Adenosylhomocysteinase (AHCY), Macaca mulatta [H9ES33]

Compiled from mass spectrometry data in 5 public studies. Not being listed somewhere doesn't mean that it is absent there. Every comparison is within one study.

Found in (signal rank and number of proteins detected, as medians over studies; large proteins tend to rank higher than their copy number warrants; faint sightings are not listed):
- pituitary gland; rank 87 of 7200 (1 study)
- fallopian tube; rank 83 of 6400 (1 study)
- liver; rank 94 of 4900 (1 study)
- spleen; rank 110 of 6400 (1 study)
- uterus; rank 98 of 4800 (1 study)
- pancreas; rank 110 of 5300 (1 study)
- thyroid gland; rank 140 of 5000 (1 study)
- ovary; rank 140 of 4400 (1 study)
- adrenal gland; rank 180 of 7100 (1 study)
- thymus; rank 190 of 6800 (1 study)
- stomach; rank 200 of 6600 (1 study)
- lung; rank 200 of 6200 (1 study)
- ileocecum; rank 200 of 5300 (1 study)
- kidney; rank 230 of 5900 (1 study)
- cecum; rank 250 of 6500 (1 study)
- seminal plasma; rank 140 of 1600 (1 study)
- duodenum; rank 290 of 5900 (1 study)
- skin of back; rank 270 of 5300 (1 study)
- aortic arch; rank 300 of 4800 (1 study)
- carotid artery; rank 310 of 4500 (1 study)
- facial skin; rank 270 of 3400 (1 study)
- femoral vein; rank 370 of 3300 (1 study)
- hippocampus; rank 520 of 5800 (1 study)
- hypothalamus; rank 540 of 6100 (1 study)
- femoral artery; rank 440 of 3500 (1 study)
- superior temporal gyrus; rank 620 of 6000 (1 study)
- frontal pole; rank 660 of 6000 (1 study)
- supramarginal gyrus; rank 750 of 6200 (1 study)
- skeletal muscle; rank 500 of 2000 (1 study)
- heart; rank 810 of 3300 (1 study)
- entorhinal cortex; rank 590 of 1300 (1 study)
- dorsolateral prefrontal cortex; rank 590 of 1100 (1 study)
- primary visual cortex; rank 630 of 1200 (1 study)

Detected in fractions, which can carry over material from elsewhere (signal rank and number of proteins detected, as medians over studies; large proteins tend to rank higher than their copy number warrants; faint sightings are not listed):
- lens nucleus, water-soluble fraction; rank 52 of 180 (1 study)

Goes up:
- albumin-depleted amniotic fluid from pregnant rhesus macaques; gestation day 110 vs day 85: 1.7× (n=7)

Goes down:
- albumin-depleted amniotic fluid from pregnant rhesus macaques; gestation day 135 vs day 110: 1.6× (n=7)
- lens nucleus of female rhesus macaques; water-insoluble vs water-soluble fraction, young: 18× (n=4)
- lens nucleus of female rhesus macaques; water-insoluble vs water-soluble fraction, old: 8.8× (n=4)